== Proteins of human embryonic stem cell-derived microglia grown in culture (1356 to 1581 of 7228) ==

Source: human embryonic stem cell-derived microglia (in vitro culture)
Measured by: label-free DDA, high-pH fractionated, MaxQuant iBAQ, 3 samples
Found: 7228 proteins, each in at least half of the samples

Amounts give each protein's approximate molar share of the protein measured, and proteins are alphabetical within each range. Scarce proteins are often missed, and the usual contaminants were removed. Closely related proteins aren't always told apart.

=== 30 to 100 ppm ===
ABCB6, ATP-binding cassette sub-family B member 6 [Q9NP58]
ACADS, Short-chain specific acyl-CoA dehydrogenase, mitochondrial [P16219]
ACBD3, Golgi resident protein GCP60 [Q9H3P7]
ACO1, Cytoplasmic aconitate hydratase [P21399]
ACSF2, Medium-chain acyl-CoA ligase ACSF2, mitochondrial [Q96CM8]
ADAM10, Disintegrin and metalloproteinase domain-containing protein 10 [O14672]
ADK, Adenosine kinase [P55263]
ADSL, Adenylosuccinate lyase [P30566]
AGK, Acylglycerol kinase, mitochondrial [Q53H12]
AMDHD2, N-acetylglucosamine-6-phosphate deacetylase [Q9Y303]
AP1G1, AP-1 complex subunit gamma-1 [O43747]
APOBEC3C, DNA dC->dU-editing enzyme APOBEC-3C [Q9NRW3]
ARAP1, Arf-GAP with Rho-GAP domain, ANK repeat and PH domain-containing protein 1 [Q96P48]
ARL3, ADP-ribosylation factor-like protein 3 [P36405]
ASPH, Aspartyl/asparaginyl beta-hydroxylase [Q12797]
ATG3, Ubiquitin-like-conjugating enzyme ATG3 [Q9NT62]
ATP5MC1/ATP5MC2/ATP5MC3, ATP synthase F(0) complex subunit C1, mitochondrial [P05496]
ATP5MJ, ATP synthase F(0) complex subunit j, mitochondrial [P56378]
ATP6AP2, Renin receptor [O75787]
BCAT1, Branched-chain-amino-acid aminotransferase, cytosolic [P54687]
BTK, Tyrosine-protein kinase BTK [Q06187]
C1QA, Complement C1q subcomponent subunit A [P02745]
C5AR1, C5a anaphylatoxin chemotactic receptor 1 [P21730]
CAPRIN1, Caprin-1 [Q14444]
CAST, Calpastatin [P20810]
CBFB, Core-binding factor subunit beta [Q13951]
CCDC71L, Coiled-coil domain-containing protein 71L [Q8N9Z2]
CD53, Leukocyte surface antigen CD53 [P19397]
CHID1, Chitinase domain-containing protein 1 [Q9BWS9]
CIRBP, Cold-inducible RNA-binding protein [Q14011]
CISD1, CDGSH iron-sulfur domain-containing protein 1 [Q9NZ45]
CLCN7, H(+)/Cl(-) exchange transporter 7 [P51798]
CLPTM1, Putative lipid scramblase CLPTM1 [O96005]
CMTM3, CKLF-like MARVEL transmembrane domain-containing protein 3 [Q96MX0]
CNPY3, Protein canopy homolog 3 [Q9BT09]
COMMD9, COMM domain-containing protein 9 [Q9P000]
COPE, Coatomer subunit epsilon [O14579]
COPS6, COP9 signalosome complex subunit 6 [Q7L5N1]
COX5A, Cytochrome c oxidase subunit 5A, mitochondrial [P20674]
CREG1, Protein CREG1 [O75629]
CRIP1, Cysteine-rich protein 1 [P50238]
CSDE1, Cold shock domain-containing protein E1 [O75534]
CSNK2A2, Casein kinase II subunit alpha' [P19784]
CSNK2B, Casein kinase II subunit beta [P67870]
CTTN, Src substrate cortactin [Q14247]
CYBC1, Cytochrome b-245 chaperone 1 [Q9BQA9]
CZIB, CXXC motif containing zinc binding protein [Q9NWV4]
DCTN3, Dynactin subunit 3 [O75935]
DCXR, L-xylulose reductase [Q7Z4W1]
DHCR24, Delta(24)-sterol reductase [Q15392]
DHRS9, Dehydrogenase/reductase SDR family member 9 [Q9BPW9]
DIAPH1, Protein diaphanous homolog 1 [O60610]
DIPK1A, Divergent protein kinase domain 1A [Q5T7M9]
DLAT, Dihydrolipoyllysine-residue acetyltransferase component of pyruvate dehydrogenase complex, mitochondrial [P10515]
DNAJA2, DnaJ homolog subfamily A member 2 [O60884]
DNAJB1, DnaJ homolog subfamily B member 1 [P25685]
DNPEP, Aspartyl aminopeptidase [Q9ULA0]
DYNLT1, Dynein light chain Tctex-type 1 [P63172]
DYNLT3, Dynein light chain Tctex-type 3 [P51808]
EEF1E1, Eukaryotic translation elongation factor 1 epsilon-1 [O43324]
EIF2AK2, Interferon-induced, double-stranded RNA-activated protein kinase [P19525]
EIF4B, Eukaryotic translation initiation factor 4B [P23588]
EIF5B, Eukaryotic translation initiation factor 5B [O60841]
ELMO1, Engulfment and cell motility protein 1 [Q92556]
EMC7, Endoplasmic reticulum membrane protein complex subunit 7 [Q9NPA0]
EPB41L3, Band 4.1-like protein 3 [Q9Y2J2]
ERGIC1, Endoplasmic reticulum-Golgi intermediate compartment protein 1 [Q969X5]
FAHD2A, Oxaloacetate tautomerase FAHD2A, mitochondrial [Q96GK7]
FARSB, Phenylalanine--tRNA ligase beta subunit [Q9NSD9]
FBP2, Fructose-1,6-bisphosphatase isozyme 2 [O00757]
FCGR3A, Low affinity immunoglobulin gamma Fc region receptor III-A [P08637]
FCGRT, IgG receptor FcRn large subunit p51 [P55899]
FECH, Ferrochelatase, mitochondrial [P22830]
FMNL1, Formin-like protein 1 [O95466]
FUBP1, Far upstream element-binding protein 1 [Q96AE4]
GATM, Glycine amidinotransferase, mitochondrial [P50440]
GCA, Grancalcin [P28676]
GMPPB, Mannose-1-phosphate guanylyltransferase catalytic subunit beta [Q9Y5P6]
GNAS, Guanine nucleotide-binding protein G(s) subunit alpha isoforms short [P63092]
GORASP2, Golgi reassembly-stacking protein 2 [Q9H8Y8]
GRPEL1, GrpE protein homolog 1, mitochondrial [Q9HAV7]
H1-10, Histone H1.10 [Q92522]
HEBP2, Heme-binding protein 2 [Q9Y5Z4]
HIBCH, 3-hydroxyisobutyryl-CoA hydrolase, mitochondrial [Q6NVY1]
HIGD1A, HIG1 domain family member 1A, mitochondrial [Q9Y241]
IL34, Interleukin-34 [Q6ZMJ4]
ILVBL, 2-hydroxyacyl-CoA lyase 2 [A1L0T0]
IMPA1, Inositol monophosphatase 1 [P29218]
INF2, Inverted formin-2 [Q27J81]
IPO7, Importin-7 [O95373]
ISOC2, Isochorismatase domain-containing protein 2 [Q96AB3]
ITGAV, Integrin alpha-V [P06756]
JAGN1, Protein jagunal homolog 1 [Q8N5M9]
KATNAL2, Katanin p60 ATPase-containing subunit A-like 2 [Q8IYT4]
KDELR1/KDELR2, ER lumen protein-retaining receptor 1 [P24390]
KLC1, Kinesin light chain 1 [Q07866]
KPNA3, Importin subunit alpha-4 [O00505]
KYNU, Kynureninase [Q16719]
LACTB2, Endoribonuclease LACTB2 [Q53H82]
LBR, Delta(14)-sterol reductase LBR [Q14739]
LPXN, Leupaxin [O60711]
LRRC47, Leucine-rich repeat-containing protein 47 [Q8N1G4]
LYPLA1, Acyl-protein thioesterase 1 [O75608]
LYPLA2, Acyl-protein thioesterase 2 [O95372]
MAGOHB, Protein mago nashi homolog 2 [Q96A72]
MARS1, Methionine--tRNA ligase, cytoplasmic [P56192]
MAVS, Mitochondrial antiviral-signaling protein [Q7Z434]
MCCC2, Methylcrotonoyl-CoA carboxylase beta chain, mitochondrial [Q9HCC0]
MCU, Calcium uniporter protein, mitochondrial [Q8NE86]
ME1, NADP-dependent malic enzyme [P48163]
MGAT1, Alpha-1,3-mannosyl-glycoprotein 2-beta-N-acetylglucosaminyltransferase [P26572]
MOGS, Mannosyl-oligosaccharide glucosidase [Q13724]
MPST, 3-mercaptopyruvate sulfurtransferase [P25325]
MRC1, Macrophage mannose receptor 1 [P22897]
NAA50, N-alpha-acetyltransferase 50 [Q9GZZ1]
NAGLU, Alpha-N-acetylglucosaminidase [P54802]
NCSTN, Nicastrin [Q92542]
NDUFA10, NADH dehydrogenase [ubiquinone] 1 alpha subcomplex subunit 10, mitochondrial [O95299]
NDUFA11, NADH dehydrogenase [ubiquinone] 1 alpha subcomplex subunit 11 [Q86Y39]
NDUFA9, NADH dehydrogenase [ubiquinone] 1 alpha subcomplex subunit 9, mitochondrial [Q16795]
NDUFB5, NADH dehydrogenase [ubiquinone] 1 beta subcomplex subunit 5, mitochondrial [O43674]
NDUFS1, NADH-ubiquinone oxidoreductase 75 kDa subunit, mitochondrial [P28331]
NDUFS5, NADH dehydrogenase [ubiquinone] iron-sulfur protein 5 [O43920]
NIT1, Deaminated glutathione amidase [Q86X76]
NME3, Nucleoside diphosphate kinase 3 [Q13232]
NOP58, Nucleolar protein 58 [Q9Y2X3]
NPC1, NPC intracellular cholesterol transporter 1 [O15118]
NUP62, Nuclear pore glycoprotein p62 [P37198]
OAS3, 2'-5'-oligoadenylate synthase 3 [Q9Y6K5]
OVCA2, Esterase OVCA2 [Q8WZ82]
OXSR1, Serine/threonine-protein kinase OSR1 [O95747]
P4HA1, Prolyl 4-hydroxylase subunit alpha-1 [P13674]
PARP1, Poly [ADP-ribose] polymerase 1 [P09874]
PC, Pyruvate carboxylase, mitochondrial [P11498]
PCNP, PEST proteolytic signal-containing nuclear protein [Q8WW12]
PEX14, Peroxisomal membrane protein PEX14 [O75381]
PFDN6, Prefoldin subunit 6 [O15212]
PGAM5, Serine/threonine-protein phosphatase PGAM5, mitochondrial [Q96HS1]
PGP, Glycerol-3-phosphate phosphatase [A6NDG6]
PGPEP1, Pyroglutamyl-peptidase 1 [Q9NXJ5]
PICALM, Phosphatidylinositol-binding clathrin assembly protein [Q13492]
PIN1, Peptidyl-prolyl cis-trans isomerase NIMA-interacting 1 [Q13526]
PIP4K2A, Phosphatidylinositol 5-phosphate 4-kinase type-2 alpha [P48426]
PIR, Pirin [O00625]
PLCB2, 1-phosphatidylinositol 4,5-bisphosphate phosphodiesterase beta-2 [Q00722]
PLCG2, 1-phosphatidylinositol 4,5-bisphosphate phosphodiesterase gamma-2 [P16885]
PMPCA, Mitochondrial-processing peptidase subunit alpha [Q10713]
PPIE, Peptidyl-prolyl cis-trans isomerase E [Q9UNP9]
PPP1R14B, Protein phosphatase 1 regulatory subunit 14B [Q96C90]
PPP2R2A, Serine/threonine-protein phosphatase 2A 55 kDa regulatory subunit B alpha isoform [P63151]
PRAM1, PML-RARA-regulated adapter molecule 1 [Q96QH2]
PREP, Prolyl endopeptidase [P48147]
PRKDC, DNA-dependent protein kinase catalytic subunit [P78527]
PRPS2, Ribose-phosphate pyrophosphokinase 2 [P11908]
PSMD14, 26S proteasome non-ATPase regulatory subunit 14 [O00487]
PSMD5, 26S proteasome non-ATPase regulatory subunit 5 [Q16401]
PTGS1, Prostaglandin G/H synthase 1 [P23219]
PTRH2, Peptidyl-tRNA hydrolase 2, mitochondrial [Q9Y3E5]
PYGB, Glycogen phosphorylase, brain form [P11216]
RAB3IL1, Guanine nucleotide exchange factor for Rab-3A [Q8TBN0]
RAB7B, Ras-related protein Rab-7b [Q96AH8]
RAB9A, Ras-related protein Rab-9A [P51151]
RAP2C, Ras-related protein Rap-2c [Q9Y3L5]
RBBP4, Histone-binding protein RBBP4 [Q09028]
RBM14, RNA-binding protein 14 [Q96PK6]
RECQL, ATP-dependent DNA helicase Q1 [P46063]
RELA, Transcription factor p65 [Q04206]
RPA2, Replication protein A 32 kDa subunit [P15927]
RPE, Ribulose-phosphate 3-epimerase [Q96AT9]
RTCA, RNA 3'-terminal phosphate cyclase [O00442]
RTCB, RNA-splicing ligase RtcB homolog [Q9Y3I0]
RTN1, Reticulon-1 [Q16799]
RTRAF, RNA transcription, translation and transport factor protein [Q9Y224]
SCAMP4, Secretory carrier-associated membrane protein 4 [Q969E2]
SDHC, Succinate dehydrogenase cytochrome b560 subunit, mitochondrial [Q99643]
SEC62, Translocation protein SEC62 [Q99442]
SERPINB8, Serpin B8 [P50452]
SERPINB9, Serpin B9 [P50453]
SF3A3, Splicing factor 3A subunit 3 [Q12874]
SF3B3, Splicing factor 3B subunit 3 [Q15393]
SGSH, N-sulphoglucosamine sulphohydrolase [P51688]
SLC25A12, Electrogenic aspartate/glutamate antiporter SLC25A12, mitochondrial [O75746]
SNAP23, Synaptosomal-associated protein 23 [O00161]
SNRPE, Small nuclear ribonucleoprotein E [P62304]
SNX8, Sorting nexin-8 [Q9Y5X2]
SOAT1, Sterol O-acyltransferase 1 [P35610]
SPG21, Maspardin [Q9NZD8]
SPN, Leukosialin [P16150]
SRP68, Signal recognition particle subunit SRP68 [Q9UHB9]
SRSF10, Serine/arginine-rich splicing factor 10 [O75494]
STK24, Serine/threonine-protein kinase 24 [Q9Y6E0]
STK4, Serine/threonine-protein kinase 4 [Q13043]
STX3, Syntaxin-3 [Q13277]
STX4, Syntaxin-4 [Q12846]
SYK, Tyrosine-protein kinase SYK [P43405]
TBL2, Transducin beta-like protein 2 [Q9Y4P3]
TBXAS1, Thromboxane-A synthase [P24557]
TFG, Protein TFG [Q92734]
TICAM2/TMED7, TIR domain-containing adapter molecule 2 [Q86XR7]
TMBIM6, Bax inhibitor 1 [P55061]
TMED2, Transmembrane emp24 domain-containing protein 2 [Q15363]
TMED4, Transmembrane emp24 domain-containing protein 4 [Q7Z7H5]
TMEM14C, Transmembrane protein 14C [Q9P0S9]
TMEM192, Transmembrane protein 192 [Q8IY95]
TMOD3, Tropomodulin-3 [Q9NYL9]
TOR1AIP1, Torsin-1A-interacting protein 1 [Q5JTV8]
TP53I11, Tumor protein p53-inducible protein 11 [O14683]
TPMT, Thiopurine S-methyltransferase [P51580]
TRAP1, Heat shock protein 75 kDa, mitochondrial [Q12931]
TRIM21, E3 ubiquitin-protein ligase TRIM21 [P19474]
TSFM, Elongation factor Ts, mitochondrial [P43897]
TSG101, Tumor susceptibility gene 101 protein [Q99816]
TUBB3, Tubulin beta-3 chain [Q13509]
TWF1, Twinfilin-1 [Q12792]
U2AF1, Splicing factor U2AF 35 kDa subunit [Q01081]
UBA2, SUMO-activating enzyme subunit 2 [Q9UBT2]
UBA6, Ubiquitin-like modifier-activating enzyme 6 [A0AVT1]
UBE2A, Ubiquitin-conjugating enzyme E2 A [P49459]
UBE2I, SUMO-conjugating enzyme UBC9 [P63279]
UBE2L6, Ubiquitin/ISG15-conjugating enzyme E2 L6 [O14933]
UBXN4, UBX domain-containing protein 4 [Q92575]
UGGT1, UDP-glucose:glycoprotein glucosyltransferase 1 [Q9NYU2]
VPS52, Vacuolar protein sorting-associated protein 52 homolog [Q8N1B4]
YBX3, Y-box-binding protein 3 [P16989]
YTHDF3, YTH domain-containing family protein 3 [Q7Z739]
ZNF207, BUB3-interacting and GLEBS motif-containing protein ZNF207 [O43670]